Title: Proximity partners of TRMT112 in human HEK293T cells: TRMT112-BirA* BioID versus BirA* alone (rows 1–197 of 395)

TRMT112 is a small activator that binds several methyltransferases acting on tRNAs, rRNAs and proteins, and switches on their activity. HEK293T cells transiently expressed TRMT112 fused at its C-terminus to the promiscuous biotin ligase BirA*. Proteins near the fusion became biotinylated in living cells and were captured on streptavidin. The comparison is against cells expressing BirA* alone, so proteins enriched with the TRMT112 fusion are candidate neighbours or partners.

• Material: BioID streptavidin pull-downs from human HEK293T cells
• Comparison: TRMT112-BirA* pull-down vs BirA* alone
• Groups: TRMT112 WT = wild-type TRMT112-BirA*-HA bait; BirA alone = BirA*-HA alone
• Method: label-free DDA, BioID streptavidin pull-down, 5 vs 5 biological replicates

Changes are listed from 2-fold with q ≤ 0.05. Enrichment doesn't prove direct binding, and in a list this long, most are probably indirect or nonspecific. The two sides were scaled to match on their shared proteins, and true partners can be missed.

Of 1860 proteins compared, 395 were enriched.

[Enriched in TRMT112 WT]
gene	protein	factor	consistent_replicates	q
DNAJA2	DnaJ homolog subfamily A member 2	23x	5/5	3e-09
THUMPD3	tRNA (guanine(6)-N(2))-methyltransferase THUMP3	22x	5/5	3e-15
NSD1	Histone-lysine N-methyltransferase, H3 lysine-36 specific	19x	5/5	4e-11
TRMT11	tRNA (guanine(10)-N(2))-methyltransferase TRMT11	19x	5/5	3e-09
SKP1	S-phase kinase-associated protein 1	18x	5/5	7e-10
USP13	Ubiquitin carboxyl-terminal hydrolase 13	17x	5/5	2e-11
ARHGAP21	Rho GTPase-activating protein 21	17x	5/5	4e-11
VPS33A	Vacuolar protein sorting-associated protein 33A	14x	5/5	1e-09
DNMBP	Dynamin-binding protein	14x	5/5	2e-10
SEC24A	Protein transport protein Sec24A	12x	5/5	3e-12
NAV1	Neuron navigator 1	12x	5/5	4e-11
UBN2	Ubinuclein-2	11x	5/5	9e-12
ATP5F1B	ATP synthase F(1) complex subunit beta, mitochondrial	11x	5/5	1e-10
UTRN	Utrophin	10x	5/5	1e-09
N4BP2	NEDD4-binding protein 2	9.6x	5/5	3e-11
SECISBP2	Selenocysteine insertion sequence-binding protein 2	8.6x	5/5	1e-09
EMSY	BRCA2-interacting transcriptional repressor EMSY	8.6x	5/5	4e-11
PSMC2	26S proteasome regulatory subunit 7	8.6x	5/5	2e-12
MYBL2	Myb-related protein B	8.3x	5/5	3e-09
ZBTB21	Zinc finger and BTB domain-containing protein 21	8.1x	5/5	2e-09
NCOR1	Nuclear receptor corepressor 1	8x	5/5	2e-12
TNRC6A	Trinucleotide repeat-containing gene 6A protein	7.7x	5/5	4e-12
KNTC1	Kinetochore-associated protein 1	7.6x	3/3	1e-07
TCF20	Transcription factor 20	7.3x	5/5	1e-10
RBM5	RNA-binding protein 5	7.2x	5/5	1e-08
BUB1	Mitotic checkpoint serine/threonine-protein kinase BUB1	7.1x	5/5	9e-12
BCOR	BCL-6 corepressor	7.1x	5/5	2e-12
ZNF318	Zinc finger protein 318	6.9x	5/5	1e-12
KNL1	Outer kinetochore KNL1 complex subunit KNL1	6.8x	5/5	4e-12
GSE1	Genetic suppressor element 1	6.8x	5/5	3e-11
RPAP1	RNA polymerase II-associated protein 1	6.4x	5/5	8e-10
KHDC4	KH homology domain-containing protein 4	6.3x	5/5	1e-08
CIC	Protein capicua homolog	6.3x	5/5	8e-10
PCCA	Propionyl-CoA carboxylase alpha chain, mitochondrial	6.1x	5/5	2e-10
IRF2BP2	Interferon regulatory factor 2-binding protein 2	6x	5/5	7e-11
SALL1	Sal-like protein 1	5.8x	4/4	6e-08
BCL9	B-cell CLL/lymphoma 9 protein	5.8x	5/5	1e-09
ARID1A	AT-rich interactive domain-containing protein 1A	5.7x	5/5	5e-11
WRNIP1	ATPase WRNIP1	5.7x	5/5	1e-10
CCDC22	Coiled-coil domain-containing protein 22	5.7x	5/5	7e-11
BLM	RecQ-like DNA helicase BLM	5.7x	5/5	1e-08
HGS	Hepatocyte growth factor-regulated tyrosine kinase substrate	5.7x	5/5	2e-10
MGA	MAX gene-associated protein	5.7x	5/5	6e-10
CDK13	Cyclin-dependent kinase 13	5.6x	5/5	3e-11
CAMSAP1	Calmodulin-regulated spectrin-associated protein 1	5.6x	5/5	1e-11
RAI1	Retinoic acid-induced protein 1	5.5x	5/5	7e-10
BRCA1	Breast cancer type 1 susceptibility protein	5.4x	5/5	1e-11
PLEKHA5	Pleckstrin homology domain-containing family A member 5	5.4x	5/5	2e-11
RPLP2	Large ribosomal subunit protein P2	5.3x	5/5	5e-11
MRTFB	Myocardin-related transcription factor B	5.3x	5/5	5e-11
EIF4G3	Eukaryotic translation initiation factor 4 gamma 3	5.3x	5/5	1e-11
DOCK7	Dedicator of cytokinesis protein 7	5.2x	5/5	2e-10
SQSTM1	Sequestosome-1	5.2x	5/5	7e-09
DVL3	Segment polarity protein dishevelled homolog DVL-3	5.1x	5/5	5e-09
KIAA1671	Uncharacterized protein KIAA1671	5x	5/5	4e-10
JMJD1C	Probable JmjC domain-containing histone demethylation protein 2C	4.9x	5/5	4e-07
STRBP	Spermatid perinuclear RNA-binding protein	4.9x	5/5	4e-11
ARID2	AT-rich interactive domain-containing protein 2	4.8x	5/5	2e-08
PALD1	Paladin	4.7x	5/5	1e-09
YTHDF2	YTH domain-containing family protein 2	4.7x	5/5	3e-10
SPDL1	Protein Spindly	4.7x	5/5	2e-11
PAK4	Serine/threonine-protein kinase PAK 4	4.6x	5/5	9e-08
QSER1	Glutamine and serine-rich protein 1	4.6x	5/5	3e-11
NFRKB	Nuclear factor related to kappa-B-binding protein	4.6x	5/5	1e-08
DENND4C	DENN domain-containing protein 4C	4.6x	5/5	2e-09
CAMSAP3	Calmodulin-regulated spectrin-associated protein 3	4.6x	5/5	6e-09
EIF4ENIF1	Eukaryotic translation initiation factor 4E transporter	4.5x	5/5	2e-11
LMO7	LIM domain only protein 7	4.5x	5/5	1e-08
APC	Adenomatous polyposis coli protein	4.4x	5/5	1e-08
HELZ	Probable helicase with zinc finger domain	4.4x	5/5	6e-10
CTIF	CBP80/20-dependent translation initiation factor	4.4x	5/5	2e-07
GTSE1	G2 and S phase-expressed protein 1	4.4x	5/5	8e-10
PLS1	Plastin-1	4.4x	5/5	2e-10
GOLGA5	Golgin subfamily A member 5	4.4x	5/5	5e-10
DDX20	Probable ATP-dependent RNA helicase DDX20	4.3x	5/5	1e-09
RUVBL1	RuvB-like 1	4.3x	5/5	9e-11
QRICH1	Transcriptional regulator QRICH1	4.3x	2/2	1e-06
CDC25C	M-phase inducer phosphatase 3	4.3x	3/3	7e-08
PCF11	Pre-mRNA cleavage complex 2 protein Pcf11	4.2x	5/5	7e-12
WDR33	pre-mRNA 3' end processing protein WDR33	4.2x	5/5	3e-11
LUZP1	Leucine zipper protein 1	4.2x	5/5	3e-11
POGK	Pogo transposable element with KRAB domain	4.1x	5/5	1e-09
ARHGEF2	Rho guanine nucleotide exchange factor 2	4.1x	5/5	4e-07
NUP107	Nuclear pore complex protein Nup107	4.1x	5/5	3e-08
KIF1B	Kinesin-like protein KIF1B	4.1x	5/5	1e-07
CAMSAP2	Calmodulin-regulated spectrin-associated protein 2	4.1x	5/5	9e-09
GPATCH8	G patch domain-containing protein 8	4.1x	5/5	1e-10
ICE2	Little elongation complex subunit 2	4x	5/5	1e-09
CYLD	Ubiquitin carboxyl-terminal hydrolase CYLD	4x	5/5	8e-09
PTK2	Focal adhesion kinase 1	4x	5/5	2e-09
PIK3C3	Phosphatidylinositol 3-kinase catalytic subunit type 3	4x	5/5	5e-08
RREB1	Ras-responsive element-binding protein 1	4x	5/5	2e-09
MCCC1	Methylcrotonoyl-CoA carboxylase subunit alpha, mitochondrial	4x	5/5	2e-09
PSMC3	26S proteasome regulatory subunit 6A	4x	5/5	6e-09
KIF14	Kinesin-like protein KIF14	3.9x	5/5	2e-06
INPP5F	Phosphatidylinositide phosphatase SAC2	3.9x	5/5	2e-09
SPEN	Msx2-interacting protein	3.9x	5/5	8e-12
ZEB1	Zinc finger E-box-binding homeobox 1	3.9x	5/5	1e-07
POGZ	Pogo transposable element with ZNF domain	3.9x	5/5	5e-09
PPIL3	Peptidyl-prolyl cis-trans isomerase-like 3	3.8x	2/2	2e-06
NPLOC4	Nuclear protein localization protein 4 homolog	3.8x	5/5	4e-09
SH3D19	SH3 domain-containing protein 19	3.8x	5/5	2e-09
MIDEAS	Mitotic deacetylase-associated SANT domain protein	3.8x	5/5	4e-07
PCM1	Pericentriolar material 1 protein	3.8x	5/5	2e-07
CSTF2T	Cleavage stimulation factor subunit 2 tau variant	3.7x	5/5	4e-10
CDC23	Cell division cycle protein 23 homolog	3.7x	5/5	0.0002
FOXO3	Forkhead box protein O3	3.7x	4/4	4e-06
ANKHD1	Ankyrin repeat and KH domain-containing protein 1	3.7x	5/5	3e-11
RNF169	E3 ubiquitin-protein ligase RNF169	3.7x	5/5	7e-10
CSTF3	Cleavage stimulation factor subunit 3	3.7x	5/5	1e-06
BIRC6	Dual E2 ubiquitin-conjugating enzyme/E3 ubiquitin-protein ligase BIRC6	3.6x	5/5	5e-07
CNOT4	CCR4-NOT transcription complex subunit 4	3.6x	5/5	1e-08
DRG1	Developmentally-regulated GTP-binding protein 1	3.6x	5/5	1e-10
LIN54	Protein lin-54 homolog	3.6x	5/5	6e-09
IFT74	Intraflagellar transport protein 74 homolog	3.6x	5/5	3e-08
WIZ	Protein Wiz	3.6x	5/5	3e-11
MCM3AP	Germinal-center associated nuclear protein	3.6x	5/5	1e-08
SYNJ1	Synaptojanin-1	3.6x	5/5	2e-10
TAB2	TGF-beta-activated kinase 1 and MAP3K7-binding protein 2	3.6x	5/5	2e-07
GATAD2B	Transcriptional repressor p66-beta	3.5x	5/5	1e-10
BUB1B	Mitotic checkpoint serine/threonine-protein kinase BUB1 beta	3.5x	5/5	8e-11
PC	Pyruvate carboxylase, mitochondrial	3.5x	5/5	1e-09
ZCCHC8	Zinc finger CCHC domain-containing protein 8	3.5x	5/5	4e-10
ARFGAP2	ADP-ribosylation factor GTPase-activating protein 2	3.5x	5/5	1e-09
HAUS6	HAUS augmin-like complex subunit 6	3.5x	5/5	3e-11
PTPN23	Tyrosine-protein phosphatase non-receptor type 23	3.5x	5/5	4e-08
ABCE1	ATP-binding cassette sub-family E member 1	3.5x	5/5	6e-11
SMG7	Nonsense-mediated mRNA decay factor SMG7	3.4x	5/5	3e-10
DDX41	Probable ATP-dependent RNA helicase DDX41	3.4x	5/5	4e-11
FNDC3A	Fibronectin type-III domain-containing protein 3A	3.4x	5/5	8e-06
ANKRD17	Ankyrin repeat domain-containing protein 17	3.4x	5/5	5e-11
CRK	Adapter molecule crk	3.4x	5/5	3e-10
FARSA	Phenylalanine--tRNA ligase alpha subunit	3.4x	5/5	7e-09
CHD8	Chromodomain-helicase-DNA-binding protein 8	3.4x	5/5	3e-10
FIGNL1	Fidgetin-like protein 1	3.4x	5/5	2e-10
RBM14	RNA-binding protein 14	3.3x	5/5	3e-08
ZC3H7A	Zinc finger CCCH domain-containing protein 7A	3.3x	5/5	4e-07
AMOT	Angiomotin	3.3x	5/5	1e-10
RPRD2	Regulation of nuclear pre-mRNA domain-containing protein 2	3.3x	5/5	1e-11
TNRC6B	Trinucleotide repeat-containing gene 6B protein	3.3x	5/5	2e-11
TNIK	TRAF2 and NCK-interacting protein kinase	3.3x	5/5	6e-08
RBM17	Splicing factor 45	3.3x	5/5	6e-10
GMEB2	Glucocorticoid modulatory element-binding protein 2	3.3x	5/5	4e-07
PPP1R12A	Protein phosphatase 1 regulatory subunit 12A	3.2x	5/5	9e-10
ATG2B	Autophagy-related protein 2 homolog B	3.2x	5/5	9e-09
BAZ2A	Bromodomain adjacent to zinc finger domain protein 2A	3.2x	5/5	4e-08
CRTC3	CREB-regulated transcription coactivator 3	3.2x	5/5	2e-08
WDR91	WD repeat-containing protein 91	3.2x	5/5	6e-07
PLAA	Phospholipase A-2-activating protein	3.2x	5/5	2e-09
SFSWAP	Splicing factor, suppressor of white-apricot homolog	3.2x	5/5	3e-09
ANLN	Anillin	3.2x	5/5	2e-09
SCYL2	SCY1-like protein 2	3.2x	5/5	3e-11
DIP2B	Disco-interacting protein 2 homolog B	3.1x	5/5	1e-07
CUEDC2	CUE domain-containing protein 2	3.1x	5/5	4e-07
ZMYM2	Zinc finger MYM-type protein 2	3.1x	5/5	4e-08
PEAK1	Inactive tyrosine-protein kinase PEAK1	3.1x	5/5	8e-08
ERBIN	Erbin	3.1x	5/5	8e-10
SIRT1	NAD-dependent protein deacetylase sirtuin-1	3.1x	5/5	3e-08

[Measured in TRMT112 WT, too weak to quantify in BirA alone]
gene	name	replicates_detected
THUMPD2	U6 snRNA (guanine-N(2))-methyltransferase THUMPD2	5/5
CDK16	Cyclin-dependent kinase 16	5/5
HSPE1	10 kDa heat shock protein, mitochondrial	5/5
SSBP1	Single-stranded DNA-binding protein, mitochondrial	5/5
MYCBP2	E3 ubiquitin-protein ligase MYCBP2	5/5
MRPS31	Small ribosomal subunit protein mS31	5/5
TRMT10C	tRNA methyltransferase 10 homolog C	5/5
SHMT2	Serine hydroxymethyltransferase, mitochondrial	5/5
MOV10	Helicase MOV-10	5/5
METTL5	rRNA N(6)-adenosine-methyltransferase METTL5	4/5
NCOA2	Nuclear receptor coactivator 2	5/5
ZNF507	Zinc finger protein 507	5/5
FAM117B	Protein FAM117B	5/5
SLC30A9	Proton-coupled zinc antiporter SLC30A9, mitochondrial	5/5
CLPX	ATP-dependent clpX-like chaperone, mitochondrial	5/5
TARS2	Threonine--tRNA ligase, mitochondrial	5/5
MTNAP1	Mitochondrial nucleoid-associated protein 1	5/5
SYTL4	Synaptotagmin-like protein 4	4/5
ARHGEF18	Rho guanine nucleotide exchange factor 18	5/5
DEAF1	Deformed epidermal autoregulatory factor 1 homolog	5/5
SASS6	Spindle assembly abnormal protein 6 homolog	4/5
SIPA1L2	Signal-induced proliferation-associated 1-like protein 2	5/5
TIMM44	Mitochondrial import inner membrane translocase subunit TIM44	5/5
NDUFAF4	NADH dehydrogenase [ubiquinone] 1 alpha subcomplex assembly factor 4	5/5
SLITRK5	SLIT and NTRK-like protein 5	5/5
BRCA2	Breast cancer type 2 susceptibility protein	5/5
C15orf39	Uncharacterized protein C15orf39	4/5
MED29	Mediator of RNA polymerase II transcription subunit 29	4/5
ATPAF1	ATP synthase mitochondrial F1 complex assembly factor 1	5/5
USP54	Ubiquitin carboxyl-terminal hydrolase 54	4/5
BRD9	Bromodomain-containing protein 9	5/5
CASZ1	Zinc finger protein castor homolog 1	4/5
LZTS2	Leucine zipper putative tumor suppressor 2	4/5
NUP54	Nucleoporin p54	5/5
CASKIN2	Caskin-2	4/5
SAMD1	Sterile alpha motif domain-containing protein 1	5/5
NF2	Merlin	5/5
ARHGAP29	Rho GTPase-activating protein 29	4/5
FBXL18	F-box/LRR-repeat protein 18	4/5

Among the enriched proteins are methyltransferases that pair with TRMT112: the tRNA m2G enzymes THUMPD3 and TRMT11, the U6 snRNA m2G enzyme THUMPD2 and the rRNA methyltransferase METTL5. Proximity labelling also tags transient neighbours and abundant bystanders, not only direct binders. Several mitochondrial proteins and large nuclear regulators in the list may reflect background rather than stable complexes.